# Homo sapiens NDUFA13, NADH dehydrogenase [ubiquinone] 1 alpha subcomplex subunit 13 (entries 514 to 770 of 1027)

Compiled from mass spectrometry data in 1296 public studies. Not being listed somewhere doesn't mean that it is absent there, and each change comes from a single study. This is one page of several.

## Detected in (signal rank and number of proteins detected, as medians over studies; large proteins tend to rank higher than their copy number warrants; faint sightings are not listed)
  bronchial epithelial cells — no. 1800 of 4600 (2 studies, 1700 to 2000)
  urothelial tumor cells — no. 1700 of 3700 (1 study)
  SNU-C5 cells (Homo sapiens with Escherichia coli) — no. 2600 of 9100 (1 study)
  MDA-MB-468 cells — no. 2100 of 5600 (5 studies, 1300 to 2500)
  Huh-7 Lunet cells — no. 1400 of 2700 (1 study)
  293T cells — no. 2000 of 5400 (2 studies, 1400 to 2600)
  Capan-2 cells — no. 1900 of 4900 (1 study)
  Jurkat cells — no. 2200 of 6500 (15 studies, middle half 1400 to 2800)
  IGROV1 cells — no. 2000 of 5200 (1 study)
  D283 Med cells — no. 2700 of 9600 (1 study)
  H4 neuroglioma cells — no. 1600 of 3500 (1 study)
  MIA PaCa-2 cells — no. 2200 of 6100 (8 studies, middle half 1200 to 3000)
  KBM-7 cells — no. 2400 of 7500 (1 study)
  pancreatic duct-like organoids — no. 2000 of 5200 (2 studies, 1200 to 2800)
  H1688 cells — no. 1300 of 2200 (1 study)
  BxPC-3 cells — no. 1600 of 3400 (2 studies)
  HBLAK cells — no. 1400 of 2400 (1 study)
  trophoblast stem cells — no. 2000 of 5200 (2 studies, 1500 to 2500)
  colon submucosa/wall — no. 1500 of 3000 (1 study)
  skin fibroblasts — no. 1900 of 4500 (6 studies, 1100 to 4100)
  pancreatic stellate cells — no. 1800 of 4200 (1 study)
  Flp-In 293 cells — no. 2500 of 7700 (1 study)
  embryonic stem cells — no. 2400 of 7100 (6 studies, 990 to 5400)
  SK-N-BE(2) cells — no. 2300 of 6600 (2 studies, 1800 to 2800)
  intermediate monocytes — no. 1800 of 4100 (1 study)
  MEL202 R625G-DEG cells — no. 2500 of 7900 (1 study)
  HPDE cells — no. 1400 of 2500 (1 study)
  ERα-CALUX cells — no. 2000 of 4700 (1 study)
  ME-1 cells — no. 2200 of 5800 (1 study)
  Caco-2 cells — no. 2200 of 6000 (4 studies, 1200 to 2900)
  SW1710 cells — no. 1400 of 2500 (1 study)
  PC-3 and PC-3M cells — no. 1500 of 2600 (1 study)
  SKOV3-IP1 cells — no. 2300 of 6300 (1 study)
  N/TERT keratinocytes — no. 2000 of 4700 (1 study)
  SNU-C5 cells — no. 2600 of 8000 (1 study)
  semen — no. 1200 of 1800 (1 study)
  SKM-1 cells — no. 2200 of 6000 (1 study)
  THP-1 cells (Homo sapiens with Mycobacterium marinum) — no. 1600 of 3100 (1 study)
  SU.86.86 cells — no. 2600 of 7900 (1 study)
  gastric cancer cell lines — no. 2500 of 7500 (1 study)
  cortical neurons — no. 1300 of 2200 (1 study)
  UT-7 cells — no. 2200 of 5900 (1 study)
  pluripotent stem cell-derived neurons — no. 1900 of 4100 (1 study)
  B cells — no. 2000 of 4900 (2 studies, 1200 to 2900)
  SF188 cells — no. 1500 of 2800 (1 study)
  LS1034 cells — no. 2600 of 7900 (1 study)
  P12-ICHIKAWA cells — no. 1700 of 3300 (1 study)
  U2OS cells — no. 2200 of 5400 (15 studies, middle half 1400 to 2800)
  myotubes — no. 1800 of 3700 (2 studies, 1700 to 1900)
  iPS cells — no. 1900 of 3800 (4 studies, 1300 to 3000)
  pancreatic neuroendocrine neoplasm — no. 2500 of 7000 (1 study)
  NLF cells — no. 1800 of 3600 (1 study)
  lymph node — no. 1300 of 2000 (1 study)
  KARPAS-45 cells — no. 1700 of 3400 (1 study)
  CCRF-CEM cells — no. 1800 of 3600 (1 study)
  femoral artery — no. 1800 of 3600 (1 study)
  Ishikawa cells — no. 2200 of 5400 (2 studies, 1800 to 2600)
  UMRC-2 cells — no. 1500 of 2400 (1 study)
  SK-N-SH cells — no. 1700 of 3300 (1 study)
  kidney organoids — no. 1900 of 3800 (2 studies, 1400 to 2400)
  CFPAC-1 cells — no. 1500 of 2300 (1 study)
  A549 cells (Homo sapiens with Influenza B virus) — no. 2200 of 5300 (1 study)
  HSB-2 cells — no. 1800 of 3300 (1 study)
  bone marrow stromal stem cells — no. 1900 of 3700 (1 study)
  Tig120 fibroblasts — no. 1800 of 3500 (1 study)
  LX-2 cells — no. 2600 of 7300 (2 studies, 2000 to 3200)
  Mono-Mac-6 cells — no. 2400 of 6000 (1 study)
  A549 cells (Homo sapiens with Severe acute respiratory syndrome coronavirus 2) — no. 2000 of 4100 (4 studies, 1000 to 4100)
  293T cells (Homo sapiens with Severe acute respiratory syndrome coronavirus 2) — no. 2700 of 7600 (1 study)
  SUM159PT cells — no. 2300 of 5600 (4 studies, 1400 to 4500)
  1321N1 cells — no. 3200 of 11000 (1 study)
  nasal epithelium ALI culture (Homo sapiens with Severe acute respiratory syndrome coronavirus 2) — no. 2100 of 4300 (1 study)
  Huh7 cells (Homo sapiens with MERS coronavirus) — no. 2600 of 6900 (1 study)
  imBMEP-A cells — no. 1900 of 3500 (1 study)
  sputum — no. 1600 of 2600 (1 study)
  143B cells — no. 2100 of 4500 (1 study)
  blood platelets — no. 1900 of 3700 (2 studies, 1600 to 2300)
  nasal epithelium ALI culture — no. 2100 of 4300 (1 study)
  iPSC-derived astrocytes (Homo sapiens with JC polyomavirus) — no. 2800 of 7600 (1 study)
  NIH:OVCAR-3 cells — no. 2200 of 4900 (1 study)
  bone marrow leukemic blasts — no. 1500 of 2200 (1 study)
  MDA-MB-231 cells — no. 2200 of 4700 (23 studies, middle half 1700 to 2500)
  ES-2 cells — no. 2200 of 4800 (1 study)
  mesenchymal stem cells — no. 2300 of 5100 (4 studies, 690 to 5100)
  BJ-5ta cells — no. 2600 of 6400 (1 study)
  iPSC-derived neuronal cells — no. 2800 of 7600 (1 study)
  Caco-2 cells (Homo sapiens with Severe acute respiratory syndrome coronavirus 2) — no. 2300 of 5200 (3 studies, 1900 to 2800)
  RMG-1 cells — no. 1600 of 2500 (1 study)
  DAOY cells — no. 2500 of 5900 (2 studies, 1200 to 3800)
  UM-UC-3 cells — no. 2100 of 4100 (2 studies, 1400 to 2800)
  LN-18 cells — no. 1500 of 2300 (1 study)
  1BR3-hTERT cells — no. 2800 of 7400 (1 study)
  ovarian carcinoma — no. 2200 of 4400 (1 study)
  T-ALL cells — no. 2200 of 4800 (2 studies, 840 to 3600)
  A549 cells (Homo sapiens with Simian adenovirus Y25 with Severe acute respiratory syndrome coronavirus 2) — no. 2600 of 6400 (1 study)
  KGN cells — no. 2100 of 4100 (3 studies, 390 to 2100)
  adipose-derived stem cells — no. 1800 of 3100 (1 study)
  KMS-34 cells — no. 2200 of 4700 (1 study)
  SK-N-SH cells (Homo sapiens with West Nile virus) — no. 1800 of 3200 (1 study)
  peripheral blood mononuclear cells — no. 2500 of 5900 (3 studies, 1100 to 2600)
  dermal microvascular endothelial cells — no. 2600 of 6500 (1 study)
  iris — no. 1700 of 2800 (1 study)
  myospheres — no. 1600 of 2500 (1 study)
  cytotrophoblast progenitor cells — no. 1800 of 2900 (1 study)
  telencephalic organoids — no. 2500 of 5900 (1 study)
  Hs 578T cells — no. 2500 of 5800 (1 study)
  RCC4 cells — no. 2600 of 6300 (1 study)
  HFFF-TERT fibroblasts (Homo sapiens with human cytomegalovirus) — no. 2500 of 5800 (1 study)
  SK-N-SH cells (Homo sapiens with Japanese encephalitis virus) — no. 1900 of 3200 (1 study)
  TEX cells — no. 2700 of 6800 (1 study)
  iPSC-derived retinal pigment epithelium — no. 2900 of 7600 (1 study)
  RC-K8 cells — no. 2900 of 7800 (1 study)
  RS4;11 cells — no. 2500 of 5800 (1 study)
  LN-229 cells — no. 1800 of 2900 (1 study)
  mature monocyte-derived dendritic cells (Homo sapiens with human herpesvirus 1) — no. 2000 of 3800 (1 study)
  MD55A3 cells — no. 2900 of 7700 (1 study)
  internal thoracic artery endothelial cells — no. 1800 of 3000 (1 study)
  ECRF24 cells — no. 1900 of 3300 (1 study)
  JeKo-1 cells — no. 2500 of 5500 (1 study)
  LGG275 astrocytoma cells — no. 2400 of 5300 (1 study)
  mitral valve — no. 1800 of 3000 (1 study)
  blood neutrophils — no. 2100 of 4000 (7 studies, 1400 to 2400)
  neural stem cell spheroids — no. 1700 of 2600 (1 study)
  olfactory neuroepithelial cells — no. 1800 of 2900 (1 study)
  breast cell lines — no. 1600 of 2300 (1 study)
  mature monocyte-derived dendritic cells — no. 2100 of 3800 (1 study)
  ALL-SIL cells — no. 1900 of 3300 (1 study)
  glioblastoma tumor — no. 1900 of 3100 (1 study)
  HPAC cells — no. 2200 of 4300 (2 studies, 1300 to 3100)
  podocytes — no. 1800 of 2700 (2 studies, 1600 to 1900)
  JJN-3 cells — no. 3100 of 8400 (1 study)
  thymus — no. 1900 of 3100 (1 study)
  WPMY-1 cells — no. 1900 of 3100 (1 study)
  hematopoietic stem cells — no. 2000 of 3500 (1 study)
  bone marrow mesenchymal progenitor cells — no. 2000 of 3500 (1 study)
  CD34+ hematopoietic stem/progenitor cells — no. 2900 of 7000 (1 study)
  testis — no. 2200 of 3900 (2 studies, 1200 to 3100)
  low-grade serous ovarian carcinoma cell lines — no. 2600 of 5500 (1 study)
  SUP-T1 cells — no. 1900 of 3100 (1 study)
  nasal mucosa — no. 2200 of 4000 (1 study)
  cancer cell lines — no. 2900 of 6900 (2 studies, 2800 to 3100)
  PL-21 cells — no. 2700 of 5700 (1 study)
  stem cell-derived cerebral organoids — no. 2600 of 5600 (1 study)
  HBEC3-KT cells — no. 2400 of 4600 (1 study)
  retinal pigment epithelium — no. 3000 of 7100 (1 study)
  Hep3B2.1-7 cells — no. 2900 of 6600 (1 study)
  coronary artery smooth muscle cells — no. 2200 of 3800 (1 study)
  foreskin fibroblasts — no. 2500 of 5100 (2 studies, 1300 to 3800)
  myoblasts (Homo sapiens with Zika virus) — no. 2000 of 3300 (1 study)
  monocyte-derived mature dendritic cells (Homo sapiens with Human alphaherpesvirus 1) — no. 2200 of 3900 (1 study)
  monocyte-derived mature dendritic cells — no. 2200 of 3900 (1 study)
  Huh7 cells (Homo sapiens with SARS coronavirus) — no. 2900 of 6500 (1 study)
  OKF6/TERT1 cells — no. 2300 of 4100 (1 study)
  U1 cells (Homo sapiens with Human immunodeficiency virus 1) — no. 2900 of 6400 (1 study)
  cardiac fibroblasts — no. 2300 of 3900 (1 study)
  92-1 cells — no. 2000 of 2900 (1 study)
  neuroblastoma cells — no. 2300 of 3800 (1 study)
  LOUCY cells — no. 2200 of 3600 (1 study)
  CD8+ T cell clones — no. 2000 of 2800 (1 study)
  BT-20 cells — no. 2800 of 6000 (2 studies, 1200 to 4500)
  U937 cells — no. 2800 of 5800 (5 studies, 1000 to 4200)
  AsPC-1 cells — no. 2500 of 4600 (2 studies, 1600 to 3400)
  myoblasts — no. 2100 of 3400 (1 study)
  choroid plexus organoids — no. 2900 of 6300 (1 study)
  UPMD2 cells — no. 2100 of 3200 (1 study)
  GP2d cells — no. 2900 of 6200 (1 study)
  MOLT-16 cells — no. 2200 of 3400 (1 study)
  Caki-1 cells — no. 2200 of 3400 (1 study)
  GSC456 glioblastoma stem cells — no. 3200 of 7000 (1 study)
  Burkitt lymphoma tumor — no. 2700 of 4900 (1 study)
  451Lu cells — no. 2500 of 4000 (1 study)
  HFF cells infected with parasites (Toxoplasma gondii with Homo sapiens) — no. 2500 of 4000 (1 study)
  ML-2 cells — no. 3000 of 5800 (1 study)
  NCI-H1650 cells — no. 2300 of 3300 (1 study)
  Caki-2 cells — no. 2300 of 3300 (1 study)
  iPSC-derived neural cells — no. 3600 of 8300 (1 study)
  mature monocyte-derived dendritic cells (Homo sapiens with human herpesvirus 2) — no. 2500 of 3800 (1 study)
  OMM2.5 cells — no. 2300 of 3400 (1 study)
  HFFF-TERT fibroblasts — no. 3000 of 5700 (1 study)
  MDA-MB-231-LM2 cells — no. 3000 of 5600 (1 study)
  HFFF2 cells (Homo sapiens with Human betaherpesvirus 5) — no. 3400 of 6800 (1 study)
  fibroblasts (Homo sapiens with Human betaherpesvirus 5) — no. 3400 of 6900 (1 study)
  HCCLM3 cells — no. 3100 of 5800 (1 study)
  BT-549 cells — no. 3500 of 7200 (2 studies, 3300 to 3700)
  kidney tubular epithelial cells — no. 4000 of 9200 (1 study)
  iPSC-derived midbrain progenitor cells — no. 3400 of 6700 (1 study)
  MCF7 and T47D cells — no. 3600 of 7400 (1 study)
  NCI-H1568 cells — no. 3500 of 7200 (1 study)
  A-498 cells — no. 3100 of 5300 (2 studies, 2200 to 4000)
  SNU-423 cells — no. 3400 of 6600 (1 study)
  A549-hACE2 cells — no. 3400 of 6700 (1 study)
  SW480 and SW620 cells — no. 2500 of 3700 (1 study)
  NALM-6 cells — no. 3800 of 8100 (1 study)
  iPSC-derived myoblasts — no. 3200 of 5700 (1 study)
  T2 cells — no. 2900 of 4700 (1 study)
  KM12L4a cells — no. 3200 of 5600 (1 study)
  SK-N-SH cells (Homo sapiens with Severe acute respiratory syndrome coronavirus 2) — no. 2900 of 4600 (1 study)
  OCI-Ly1 cells — no. 3800 of 7900 (1 study)
  HFFF2 cells — no. 3500 of 6700 (1 study)
  A549-hACE2 cells (Homo sapiens with Severe acute respiratory syndrome coronavirus 2) — no. 3600 of 6700 (1 study)
  tumor pericytes — no. 3300 of 5600 (1 study)
  embryoid bodies — no. 3700 of 7200 (1 study)
  HLE-B3 cells — no. 3000 of 4600 (1 study)
  cultured breast cell line — no. 3700 of 6900 (1 study)
  naive pluripotent stem cells — no. 2900 of 4300 (1 study)
  Panc 10.05 cells — no. 3300 of 5500 (1 study)
  KCNR cells — no. 4200 of 8700 (1 study)
  TIG-3 cells — no. 3700 of 6700 (1 study)
  LNCaP AI cells — no. 3800 of 6700 (1 study)
  KURAMOCHI cells — no. 3400 of 5100 (1 study)
  midbrain organoids — no. 3800 of 6300 (1 study)
  THP-1 macrophages (Homo sapiens with Vaccinia virus) — no. 4100 of 7200 (1 study)
  HFFF-TERT fibroblasts (Homo sapiens with Human betaherpesvirus 5) — no. 4100 of 7000 (2 studies, 3700 to 4500)
  MAST109 cells — no. 4600 of 8700 (1 study)
  ovarian clear cell carcinoma cells — no. 3900 of 6100 (1 study)
  HFFF-TERT fibroblasts (Homo sapiens with Vaccinia virus) — no. 4300 of 6900 (2 studies, 3300 to 5400)
  mesangial cells — no. 4300 of 6800 (1 study)
  LM2 cells — no. 4600 of 7400 (1 study)
  Mast97 cells — no. 5000 of 8700 (1 study)
  fibroblasts (Homo sapiens with Murine respirovirus) — no. 4800 of 7300 (1 study)
  mammary xenograft tumor (Homo sapiens with Mus musculus) — no. 5200 of 8100 (1 study)

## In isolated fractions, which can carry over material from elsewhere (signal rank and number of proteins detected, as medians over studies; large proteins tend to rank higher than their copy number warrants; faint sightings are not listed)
  Jurkat cells, SMA-resistant membranes — no. 45 of 1500 (1 study)
  K562 cells, mitochondria — no. 89 of 3100 (1 study)
  HEK293T cells, mitochondria — no. 88 of 2800 (3 studies, 73 to 110)
  retina, lysis buffer extract — no. 110 of 4400 (1 study)
  retina, RIPA buffer extract — no. 120 of 4600 (1 study)
  K562 cells, SMA-resistant membranes — no. 49 of 710 (1 study)
  HCT116 cells, membranes — no. 110 of 2400 (1 study)
  SK-N-BE(2)-C cells, plasma membrane — no. 170 of 4900 (1 study)
  U2OS cells, mitochondria-enriched membranes — no. 170 of 3900 (1 study)
  U2OS cells, mitochondrial membranes — no. 170 of 3600 (1 study)
  HCT116 cells, mitochondria — no. 130 of 1900 (2 studies, 110 to 140)
  hippocampus, lysis buffer extract — no. 200 of 4300 (1 study)
  SK-N-AS cells, plasma membrane — no. 200 of 4400 (1 study)
  kidney tubulointerstitium, cellular fraction — no. 140 of 2000 (1 study)
  HL-60 cells, SMA-resistant membranes — no. 110 of 1400 (1 study)
  substantia nigra, synaptosomes — no. 100 of 1100 (1 study)
  brain white matter, myelin — no. 220 of 4600 (1 study)
  umbilical vein endothelial cells, mitochondria — no. 180 of 2900 (1 study)
  hippocampus, RIPA buffer extract — no. 230 of 4200 (1 study)
  induced pluripotent stem cells, mitochondria-enriched membranes — no. 210 of 3300 (1 study)
  glomerulus, cellular fraction — no. 200 of 2300 (1 study)
  HAP1 cells, mitochondria — no. 230 of 2700 (1 study)
  neuroblastoma xenograft, plasma membrane — no. 310 of 4300 (1 study)
  skeletal muscle, mitochondria-enriched fraction — no. 160 of 1100 (1 study)
  fibroblasts, mitochondria-enriched membranes — no. 280 of 3100 (1 study)
  KG-1a cells, SMA-resistant membranes — no. 300 of 2700 (1 study)
  engineered vascular tissue, soluble extract — no. 540 of 8100 (1 study)
  lung adenocarcinoma cell lines, membranes — no. 290 of 2200 (1 study)
  engineered vascular tissue, ECM-enriched extract (guanidine) — no. 540 of 7800 (1 study)
  Kelly cells, plasma membrane — no. 360 of 3400 (1 study)
  retinal pigment epithelium, mitochondria-enriched fraction — no. 420 of 4100 (1 study)
  MCF7 cells, membrane and organelle fraction — no. 280 of 1800 (1 study)
  NALM-6 cells, SMA-resistant membranes — no. 160 of 580 (1 study)
  NLF cells, plasma membrane — no. 470 of 4300 (1 study)
  A549 cells, nucleus — no. 280 of 1500 (1 study)
  HEK293 cells, mitochondria — no. 390 of 2900 (7 studies, 120 to 630)